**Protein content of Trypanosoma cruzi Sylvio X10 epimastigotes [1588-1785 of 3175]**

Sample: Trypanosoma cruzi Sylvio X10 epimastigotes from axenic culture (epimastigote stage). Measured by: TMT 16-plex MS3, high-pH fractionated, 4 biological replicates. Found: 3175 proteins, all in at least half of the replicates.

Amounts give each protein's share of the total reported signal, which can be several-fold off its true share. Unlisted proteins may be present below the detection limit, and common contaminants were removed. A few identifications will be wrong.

| Rank | Symbol | Accession | Name | Share (%) |
| --- | --- | --- | --- | --- |
| 1588 | C4B63_19g80 | A0A2V2VIS1 | Putative epsin | 0.012 |
| 1589 | C4B63_4g431 | A0A2V2VYS5 | Intraflagellar transport protein 52 | 0.012 |
| 1590 | C4B63_6g98 | A0A2V2VW64 | RNA uridylyltransferase | 0.012 |
| 1591 | TCDM_06586 | V5AWG2 | Uncharacterized protein | 0.012 |
| 1592 | TCDM_01508 | V5DQS5 | DUF4139 domain-containing protein | 0.012 |
| 1593 | C3747_13g392 | A0A2V2XCI4 | Putative katanin | 0.012 |
| 1594 | C4B63_233g11 | A0A2V2UYW0 | Nexin-dynein regulatory complex 4 | 0.012 |
| 1595 | TCDM_08209 | V5BCN5 | Uncharacterized protein | 0.012 |
| 1596 | C3747_62g150 | A0A2V2WXG5 | Uncharacterized protein | 0.012 |
| 1597 | C4B63_18g305 | A0A2V2VN33 | Putative ADP-ribosylation factor-like protein | 0.011 |
| 1598 | C4B63_38g167 | A0A2V2VA51 | Putative spermidine synthase | 0.011 |
| 1599 | TCDM_03291 | V5BP81 | Uncharacterized protein | 0.011 |
| 1600 | C4B63_22g71 | A0A2V2VG79 | Hikeshi-like C-terminal domain-containing protein | 0.011 |
| 1601 | Tc00.1047053509767.70 | Q4DSC7 | V-type proton ATPase subunit a | 0.011 |
| 1602 | MOQ_001896 | K2NSC7 | dTDP-glucose 4,6-dehydratase, putative | 0.011 |
| 1603 | C3747_33g77 | A0A2V2X856 | Sucrase/ferredoxin-like family protein | 0.011 |
| 1604 | C4B63_243g4 | A0A2V2ULW8 | Present in the outer mitochondrial membrane proteome 37 | 0.011 |
| 1605 | TCDM_09034 | V5BFJ0 | Uncharacterized protein | 0.011 |
| 1606 | C3747_54g217 | A0A2V2WZW8 | Uncharacterized protein | 0.011 |
| 1607 | MOQ_004963 | K2MVT4 | proline--tRNA ligase | 0.011 |
| 1608 | C4B63_47g71 | A0A2V2V9A2 | Putative Voltage-dependent calcium channel subunit | 0.011 |
| 1609 | C3747_283g20 | A0A2V2VIE7 | Protein kinase domain | 0.011 |
| 1610 | C4B63_22g288 | A0A2V2VGG2 | Putative Midasin | 0.011 |
| 1611 | A6N829 | A6N829 | Kinetoplast-associated protein Tcp16 | 0.011 |
| 1612 | TCDM_00444 | V5BWU6 | U2 small nuclear ribonucleoprotein 40K | 0.011 |
| 1613 | Tc00.1047053506957.110 | Q4DKZ2 | SNF-7-like protein, putative | 0.011 |
| 1614 | C3747_4g703 | A0A2V2XLC3 | Glutathione peroxidase | 0.011 |
| 1615 | C3747_44g125 | A0A2V2WYM9 | Uncharacterized protein | 0.011 |
| 1616 | Tc00.1047053510149.140 | Q4DHQ1 | RNA-binding protein, putative | 0.011 |
| 1617 | Tc00.1047053507569.10 | Q4CTC8 | Flagellar Member 3 | 0.011 |
| 1618 | C4B63_84g75 | A0A2V2UX98 | Uncharacterized protein | 0.011 |
| 1619 | Tc00.1047053510325.40 | Q4CXY2 | Acyltransferase, putative | 0.011 |
| 1620 | C4B63_18g210 | A0A2V2VMR4 | Translocon-associated protein subunit beta | 0.011 |
| 1621 | C3747_40g133 | A0A2V2V3D5 | Small ribosomal subunit protein uS5 C-terminal domain-containing protein | 0.011 |
| 1622 | C4B63_11g57 | A0A2V2VQI5 | D-alanyl-glycyl endopeptidase-like protein | 0.011 |
| 1623 | C3747_150g10 | A0A2V2W821 | 200 kDa antigen p200 | 0.011 |
| 1624 | TCDM_10925 | V5BAR0 | Lebercilin domain-containing protein | 0.011 |
| 1625 | TCDM_07923 | V5BI09 | Sec1 family transport protein | 0.011 |
| 1626 | C3747_230g57 | A0A2V2VPF9 | Spindle pole body component | 0.011 |
| 1627 | Tc00.1047053510043.59 | Q4CZZ2 | Uncharacterized protein | 0.011 |
| 1628 | C4B63_17g71 | A0A2V2UHJ7 | ethanolamine-phosphate cytidylyltransferase | 0.011 |
| 1629 | C4B63_6g139 | A0A2V2VW79 | Putative NADPH--cytochrome P450 reductase | 0.011 |
| 1630 | Tc00.1047053508257.204 | Q4DX37 | Cytochrome c oxidase assembly protein PET191 | 0.011 |
| 1631 | C4B63_52g33 | A0A2V2V1J9 | ADP/ATP translocase | 0.011 |
| 1632 | C3747_43g125 | A0A2V2WY51 | Nodulin-like domain-containing protein | 0.011 |
| 1633 | Tc00.1047053511805.20 | Q4CQV5 | Trichohyalin, putative | 0.011 |
| 1634 | C4B63_7g325 | A0A2V2VVJ1 | Putative ankyrin | 0.011 |
| 1635 | C4B63_12g251 | A0A2V2VSM8 | Flagellar-associated PapD-like | 0.011 |
| 1636 | ECC02_001237 | A0A7J6YFE1 | Uncharacterized protein | 0.011 |
| 1637 | Tc00.1047053507165.30 | Q4CST9 | EF-hand domain-containing protein | 0.011 |
| 1638 | C4B63_13g261 | A0A2V2VNP8 | Uncharacterized protein | 0.011 |
| 1639 | TCDM_00817 | V5C0M0 | Uncharacterized protein | 0.011 |
| 1640 | C4B63_45g211 | A0A2V2V7N8 | Putative acyl-CoA dehydrogenase, mitochondrial | 0.011 |
| 1641 | MOQ_004189 | K2MA51 | Charged multivesicular body protein 2A | 0.011 |
| 1642 | C4B63_42g223 | A0A2V2V7U9 | TBC1 domain family member 23 | 0.011 |
| 1643 | C3747_73g316c | A0A2V2XMT5 | Putative ribosomal protein L24 | 0.011 |
| 1644 | C3747_47g287 | A0A2V2WW88 | Putative Zinc-finger containing protein | 0.011 |
| 1645 | TCDM_03952 | V5BHV8 | Uncharacterized protein | 0.011 |
| 1646 | C3747_33g123 | A0A2V2X311 | tRNA (adenine(58)-N(1))-methyltransferase non-catalytic subunit TRM6 | 0.011 |
| 1647 | MOQ_007661 | K2M118 | Phospholipid/glycerol acyltransferase domain-containing protein | 0.011 |
| 1648 | TCDM_03836 | V5DJ24 | Trichohyalin-plectin-homology domain-containing protein | 0.011 |
| 1649 | TCDM_01746 | V5B892 | Phosphoacetylglucosamine mutase | 0.011 |
| 1650 | ECC02_000697 | A0A7J6YI99 | Succinate dehydrogenase subunit | 0.011 |
| 1651 | C4B63_238g14 | A0A2V2UM17 | Ubiquitin-like domain-containing protein | 0.011 |
| 1652 | C4B63_29g175 | A0A2V2VC96 | Uncharacterized protein | 0.011 |
| 1653 | MOQ_004871 | K2N912 | J domain-containing protein | 0.011 |
| 1654 | C4B63_93g77 | A0A2V2UTI7 | Putative Suppressor of G2 allele of SKP1 | 0.011 |
| 1655 | C4B63_7g251 | A0A2V2VUV1 | EF-hand domain-containing protein | 0.011 |
| 1656 | C3747_181g50 | A0A2V2W5R5 | Putative GTP-binding protein | 0.011 |
| 1657 | TCDM_00469 | V5DTG5 | Protein SEY1 homolog | 0.011 |
| 1658 | C3747_199g4 | A0A2V2VYP4 | Putative cation-transporting ATPase | 0.011 |
| 1659 | C4B63_79g1 | A0A2V2UVW7 | Putative R27-2 protein | 0.011 |
| 1660 | TCDM_00077 | V5C2Q7 | EF-hand domain-containing protein | 0.011 |
| 1661 | TCDM_06989 | V5BAU6 | U-box domain-containing protein | 0.011 |
| 1662 | Tc00.1047053506977.60 | Q4DBY3 | MICOS complex subunit MIC10 | 0.011 |
| 1663 | C3747_71g797c | A0A2V2W187 | Heat shock factor binding protein 1 | 0.011 |
| 1664 | TCDM_02494 | V5BLV3 | Serine-palmitoyl-CoA transferase | 0.011 |
| 1665 | C4B63_61g134 | A0A2V2UYZ4 | Cilia- and flagella-associated protein 206 | 0.011 |
| 1666 | TCDM_01863 | V5DPJ5 | Sodium stibogluconate resistance protein | 0.011 |
| 1667 | TCDM_01651 | V5DQF8 | GTP-binding protein | 0.011 |
| 1668 | C4B63_6g412 | A0A2V2VWE2 | Mitochondrial RNA binding complex 1 subunit | 0.011 |
| 1669 | Tc00.1047053511281.59 | Q4D9Z5 | Signal recognition particle subunit SRP19 | 0.011 |
| 1670 | Tc00.1047053509877.30 | Q4CYZ1 | Guanine nucleotide-binding protein beta subunit-like protein, putative | 0.011 |
| 1671 | C3747_2g535 | A0A2V2XN46 | AP complex subunit sigma | 0.011 |
| 1672 | C4B63_4g477 | A0A2V2VYE1 | RNA helicase | 0.011 |
| 1673 | Tc00.1047053506007.40 | Q4CR01 | Mitogen-activated protein kinase | 0.011 |
| 1674 | TCDM_00441 | V5BS61 | U3 small nucleolar RNA-associated protein 14 | 0.011 |
| 1675 | C4B63_25g234 | A0A2V2VDR0 | RNA cytidine acetyltransferase | 0.011 |
| 1676 | Tc00.1047053507667.11 | Q4CPJ3 | GPI ethanolamine phosphate transferase 3 | 0.011 |
| 1677 | Tc00.1047053511001.60 | Q4DZ37 | Protein kinase, putative | 0.011 |
| 1678 | C4B63_57g101 | A0A2V2V025 | ENTH domain-containing protein | 0.011 |
| 1679 | C4B63_326g16 | A0A2V2UKU7 | Putative dihydrolipoamide dehydrogenase | 0.011 |
| 1680 | C3747_152g81 | A0A2V2W6X6 | Putative agmatinase | 0.011 |
| 1681 | C4B63_236g18 | A0A2V2UJ82 | Protein kinase A regulatory subunit | 0.011 |
| 1682 | C4B63_134g36 | A0A2V2USE0 | Putative dihydroorotase | 0.011 |
| 1683 | Tc00.1047053509231.23 | Q4D0S4 | Uncharacterized protein | 0.011 |
| 1684 | C3747_32g141 | A0A2V2X287 | Putative glycerate kinase | 0.011 |
| 1685 | TCDM_09151 | V5AQS8 | Uncharacterized protein | 0.011 |
| 1686 | C4B63_42g221 | A0A2V2V961 | Kinesin-like protein | 0.011 |
| 1687 | TCDM_06958 | V5DBK9 | Thioredoxin-like fold domain-containing protein | 0.01 |
| 1688 | C3747_91g74 | A0A2V2UXP2 | Putative RNA editing complex protein | 0.01 |
| 1689 | C4B63_57g111 | A0A2V2V0C1 | RNA uridylyltransferase | 0.01 |
| 1690 | ECC02_000358 | A0A7J6YJH5 | Zinc finger CCCH domain-containing protein 47 | 0.01 |
| 1691 | C4B63_13g296 | A0A2V2VNM9 | Uncharacterized protein | 0.01 |
| 1692 | C4B63_18g30 | A0A2V2VLG4 | AP-4 complex subunit epsilon | 0.01 |
| 1693 | C3747_192g33 | A0A2V2UPJ0 | Biogenesis of lysosome-related organelles complex 1 subunit 3 | 0.01 |
| 1694 | Tc00.1047053508909.140 | Q4E1L3 | Uncharacterized protein | 0.01 |
| 1695 | TCDM_04055 | V5BRT1 | Conserved oligomeric Golgi complex subunit 6 | 0.01 |
| 1696 | ECC02_003611 | A0A7J6Y9U0 | MP44 | 0.01 |
| 1697 | C4B63_19g28 | A0A2V2VIF9 | EXPERA domain-containing protein | 0.01 |
| 1698 | ECC02_007353 | A0A7J6XZQ2 | Tyrosine aminotransferase | 0.01 |
| 1699 | C3747_47g239 | A0A2V2WXB0 | Uncharacterized protein | 0.01 |
| 1700 | C3747_12g423 | A0A2V2XEB5 | Putative Paraflagellar Rod Proteome Component 9 | 0.01 |
| 1701 | TCDM_14439 | V5B330 | Uncharacterized protein | 0.01 |
| 1702 | C4B63_49g118 | A0A2V2V2W4 | UDP-galactose transporter | 0.01 |
| 1703 | TCDM_08618 | V5B7G1 | poly(A)-specific ribonuclease | 0.01 |
| 1704 | C4B63_40g94 | A0A2V2V6Q0 | Basal body component | 0.01 |
| 1705 | TCDM_04007 | V5BMI3 | Protein phosphatase | 0.01 |
| 1706 | C3747_90g160 | A0A2V2WKN1 | Uncharacterized protein | 0.01 |
| 1707 | C4B63_2g362 | A0A2V2W3M2 | PH domain-containing protein | 0.01 |
| 1708 | C4B63_25g254 | A0A2V2VGA3 | Uncharacterized protein | 0.01 |
| 1709 | C4B63_17g22 | A0A2V2VMF9 | Putative Ras-related protein Rab4 | 0.01 |
| 1710 | ECC02_002101 | A0A7J6YEE5 | V-type proton ATPase subunit H | 0.01 |
| 1711 | C4B63_10g416 | A0A2V2VSC4 | Uncharacterized protein | 0.01 |
| 1712 | C3747_9g393 | A0A2V2XL84 | Uncharacterized protein | 0.01 |
| 1713 | C3747_412g78c | A0A2V2UXL2 | Putative DNA-directed RNA polymerase subunit | 0.01 |
| 1714 | C3747_1g766 | A0A2V2XVF9 | Serine aminopeptidase S33 domain-containing protein | 0.01 |
| 1715 | TCDM_01810 | V5B8H7 | Uncharacterized protein | 0.01 |
| 1716 | Tc00.1047053506289.40 | Q4DVZ8 | Uncharacterized protein | 0.01 |
| 1717 | TCDM_03998 | V5BMH9 | (d)CMP kinase | 0.01 |
| 1718 | C3747_234g20 | A0A2V2VS18 | Putative Cytochrome oxidase c subunit VIb | 0.01 |
| 1719 | TCDM_03530 | V5BTB9 | PSP1 C-terminal domain-containing protein | 0.01 |
| 1720 | C4B63_196g30 | A0A2V2UKU8 | MATH domain-containing protein | 0.01 |
| 1721 | C4B63_304g12 | A0A2V2ULC8 | Uncharacterized protein | 0.01 |
| 1722 | C4B63_4g432 | A0A2V2VYF5 | Putative intraflagellar transport protein 80 | 0.01 |
| 1723 | Tc00.1047053506739.40 | Q4DRR8 | Uncharacterized protein | 0.01 |
| 1724 | TCDM_09441 | V5AQ19 | Uncharacterized protein | 0.01 |
| 1725 | Tc00.1047053506201.70 | Q4DG83 | Serine/threonine-protein phosphatase | 0.01 |
| 1726 | TCDM_07856 | V5BDP2 | Dynein heavy chain | 0.01 |
| 1727 | ECC02_003939 | A0A7J6Y972 | Thioredoxin domain-containing protein | 0.01 |
| 1728 | TCDM_08593 | V5AS08 | Dynein regulatory complex subunit 2 | 0.01 |
| 1729 | C4B63_8g505 | A0A2V2VU91 | ER membrane protein complex subunit 7 beta-sandwich domain-containing protein | 0.01 |
| 1730 | C4B63_26g146 | A0A2V2VH58 | Putative retrotransposon hot spot (RHS) protein | 0.01 |
| 1731 | ECC02_005623 | A0A7J6Y3R5 | Phosphatidylinositol-4-phosphate 5-kinase related | 0.01 |
| 1732 | Tc00.1047053503453.10 | Q4D8K6 | NADH-ubiquinone oxidoreductase complex I subunit | 0.0099 |
| 1733 | TCDM_04489 | V5BGF1 | Uncharacterized protein | 0.0099 |
| 1734 | TCDM_05787 | V5AXX8 | Uncharacterized protein | 0.0099 |
| 1735 | TCDM_10202 | V5AN63 | TAP42-like protein | 0.0099 |
| 1736 | Tc00.1047053507677.50 | Q4DQL2 | Uncharacterized protein | 0.0099 |
| 1737 | TCDM_14072 | V5D9H7 | Uncharacterized protein | 0.0099 |
| 1738 | C4B63_10g303 | A0A2V2VRU5 | Transmembrane 9 superfamily member | 0.0099 |
| 1739 | C4B63_47g31 | A0A2V2V3D6 | adenylate kinase | 0.0099 |
| 1740 | Q6QT93 | Q6QT93 | Putative amino acid transporter PAT12 | 0.0099 |
| 1741 | TCDM_00500 | V5BBT6 | t-SNARE coiled-coil homology domain-containing protein | 0.0099 |
| 1742 | C3747_1g43 | A0A2V2XLZ1 | FCP1 homology domain-containing protein | 0.0099 |
| 1743 | C4B63_69g318c | A0A2V2UXP7 | Uncharacterized protein | 0.0099 |
| 1744 | Tc00.1047053507897.20 | Q4CXF7 | Squalene synthase | 0.0099 |
| 1745 | Tc00.1047053509683.70 | Q4DLT7 | Outer arm dynein-like, putative | 0.0098 |
| 1746 | TCDM_03616 | V5BNH8 | Pyroglutamyl-peptidase I (PGP) | 0.0098 |
| 1747 | C4B63_64g115 | A0A2V2V3Q3 | Uncharacterized protein | 0.0098 |
| 1748 | C4B63_63g81 | A0A2V2UYI0 | Protein transport protein SEC23 | 0.0098 |
| 1749 | TCDM_07200 | V5BJM3 | Transcription elongation factor-like protein | 0.0098 |
| 1750 | TCDM_04469 | V5BGD8 | Phosphoglycerate kinase | 0.0098 |
| 1751 | C4B63_31g265 | A0A2V2VAX6 | Dihydroorotate dehydrogenase (fumarate) | 0.0098 |
| 1752 | C4B63_7g258 | A0A2V2W0M3 | Right handed beta helix domain-containing protein | 0.0098 |
| 1753 | C4B63_81g40 | A0A2V2UVK3 | RNA helicase | 0.0098 |
| 1754 | C4B63_63g88 | A0A2V2V0W6 | Rib72 protein-like protein | 0.0098 |
| 1755 | Tc00.1047053509875.170 | Q4E0C6 | Protein-serine/threonine kinase | 0.0098 |
| 1756 | Tc00.1047053507077.50 | Q4CW73 | Double-stranded DNA-binding domain containing protein | 0.0098 |
| 1757 | C3747_117g57 | A0A2V2VAX8 | UBL3-like ubiquitin domain-containing protein | 0.0097 |
| 1758 | C4B63_23g226 | A0A2V2VIS8 | Right handed beta helix domain-containing protein | 0.0097 |
| 1759 | C3747_33g216 | A0A2V2X214 | Uncharacterized protein | 0.0097 |
| 1760 | TCDM_04273 | V5BH56 | Uncharacterized protein | 0.0097 |
| 1761 | TCDM_11776 | V5B400 | Uncharacterized protein | 0.0097 |
| 1762 | C4B63_42g81 | A0A2V2V572 | Putative DREV methyltransferase | 0.0097 |
| 1763 | Tc00.1047053508465.120 | Q4DHU5 | Syntaxin, putative | 0.0097 |
| 1764 | C4B63_97g25 | A0A2V2UT39 | EF-hand domain-containing protein | 0.0096 |
| 1765 | C3747_96g103 | A0A2V2WH63 | Protein phosphatase inhibitor 2 | 0.0096 |
| 1766 | C4B63_43g216 | A0A2V2V749 | Uncharacterized protein | 0.0096 |
| 1767 | ECC02_005897 | A0A7J6Y2Q6 | Uncharacterized protein | 0.0096 |
| 1768 | C4B63_31g447c | A0A2V2VAP9 | Putative ADG1-like protein | 0.0096 |
| 1769 | Tc00.1047053511025.10 | Q4DD42 | Cytoplasmic dynein 2 light intermediate chain 1 | 0.0096 |
| 1770 | C4B63_2g4 | A0A2V2W0Y7 | ubiquitinyl hydrolase 1 | 0.0096 |
| 1771 | TCDM_00263 | V5C206 | Uncharacterized protein | 0.0096 |
| 1772 | C4B63_47g59 | A0A2V2V2T1 | Dynein heavy chain coiled coil stalk domain-containing protein | 0.0096 |
| 1773 | C4B63_35g375 | A0A2V2V8G3 | Uncharacterized protein | 0.0096 |
| 1774 | TCDM_07010 | V5BAV6 | HMG box domain-containing protein | 0.0095 |
| 1775 | C3747_19g192 | A0A2V2XER3 | Putative mitochondrial RNA binding complex 1 subunit | 0.0095 |
| 1776 | TCDM_03151 | V5DL99 | Proliferating cell nuclear antigen | 0.0095 |
| 1777 | C3747_10g335 | A0A2V2XGE3 | Large ribosomal subunit protein mL46 | 0.0095 |
| 1778 | TCDM_09216 | V5B639 | Protein kinase | 0.0095 |
| 1779 | TCDM_02461 | V5DMT5 | Ubiquitin carboxyl-terminal hydrolase | 0.0095 |
| 1780 | TCDM_01579 | V5BTT3 | Uncharacterized protein | 0.0095 |
| 1781 | C3747_99g150 | A0A2V2WIL3 | Putative 2-aminoethylphosphonate:pyruvateaminotransferase-likeprotein,putative | 0.0095 |
| 1782 | C4B63_8g62 | A0A2V2VTN4 | NUC153 domain-containing protein | 0.0095 |
| 1783 | TCDM_05171 | V5BJH0 | Inositol-1-monophosphatase | 0.0095 |
| 1784 | TCDM_04448 | V5BQS6 | Uncharacterized protein | 0.0095 |
| 1785 | TCDM_05404 | V5BND7 | Uncharacterized protein | 0.0094 |